Neutral lipids and sphingolipids in human CHLA-122 neuroblastoma cells

CHLA-122 is a human neuroblastoma cell line, cultured here in IMDM with fetal bovine serum and insulin–transferrin–selenium, and studied for links between endoplasmic reticulum–mitochondria contacts and multidrug resistance. Lipids from whole cell pellets were extracted by a Bligh–Dyer method and measured by reversed-phase LC-QTOF in positive mode. The panel covers sphingomyelins, ceramides, cholesteryl esters, diacylglycerols and triacylglycerols.

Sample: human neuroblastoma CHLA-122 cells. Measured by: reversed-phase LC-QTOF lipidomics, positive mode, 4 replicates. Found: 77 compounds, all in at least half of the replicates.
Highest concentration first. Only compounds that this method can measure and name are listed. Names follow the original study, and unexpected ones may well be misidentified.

* SM 34:1;O2
* TG 52:3
* TG 52:2
* TG 50:2
* TG 52:4
* TG 50:3
* TG 50:4
* TG 54:2
* TG 48:1
* TG 52:1
* TG 54:4
* CE 18:2
* TG 54:3
* TG 52:5
* TG 56:4
* TG 54:5
* TG 56:5
* TG 48:3
* TG 56:6
* TG 56:7
* SM 32:1;O2
* TG 50:1
* Cer 42:2;O2
* TG 54:6
* TG 56:2
* TG 54:1
* TG 54:7
* TG 56:8
* TG 52:6
* SM 34:2;O2
* CE 18:1
* Cer 42:1;O2
* Cer 40:1;O2
* CE 18:0
* SM 36:1;O2
* TG 54:8
* CE 20:1
* TG 56:1
* TG 52:7
* TG 56:9
* CE 22:3
* SM 36:2;O2
* Cer 18:1;O2/14:0
* Cer 34:1;O2
* CE 22:2
* CE 24:2
* Cer 38:1;O2
* Cer 36:1;O2
* Cer 34:2;O2
* Cer 42:3;O2
* CE 20:2
* DG 36:1
* SM 38:1;O2
* CE 20:3
* Cer 40:2;O2
* TG 48:0
* Cer 32:2;O2
* Cer 44:2;O2
* SM 38:4;O2
* SM 40:2;2O
* DG 34:1
* DG 36:2
* DG 38:2
* DG 40:3
* DG 38:4
* DG 38:3
* DG 34:0
* DG 40:4
* Cer 44:1;O2
* Cer 36:2;O2
* DG 38:1
* Cer 40:0;O2
* DG 40:2
* DG 40:5
* DG 36:0
* DG 40:1
* DG 40:6

SM 34:1;O2, most likely sphingosine carrying palmitate, ranks first. Below it comes a broad set of triacylglycerols with 48 to 56 carbons. Cer 42:2;O2 is the most prominent ceramide.